## SLC1A4, Amino acid transporter in Gallus gallus

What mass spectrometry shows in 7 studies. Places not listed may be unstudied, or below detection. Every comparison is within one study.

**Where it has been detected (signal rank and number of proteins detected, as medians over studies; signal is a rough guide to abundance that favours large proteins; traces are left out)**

- brain: rank 1100 of 6300 (1 study)
- midbrain: rank 1100 of 5800 (1 study)
- embryonic fibroblasts: rank 750 of 2300 (1 study)
- DT40 cells: rank 1700 of 5100 (2 studies, 1700 to 1800)
- chondrogenic micromass culture: rank 3000 of 5900 (1 study)

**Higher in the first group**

- chondrogenic micromass cultures from chicken embryonic limb bud chondroprogenitor cells | day 15 vs day 1 of chondrogenic culture | 3.7-fold (n=3)
- chondrogenic micromass cultures from chicken embryonic limb bud chondroprogenitor cells | day 6 vs day 1 of chondrogenic culture | 2.3-fold (n=3)

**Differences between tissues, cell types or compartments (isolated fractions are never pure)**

- Gallus gallus embryo cells | migrasomes (collagen) vs cell body | 2.4-fold higher (n=3)
- Gallus gallus embryo cells | migrasomes (trypsin) vs cell body | 2-fold higher (n=2)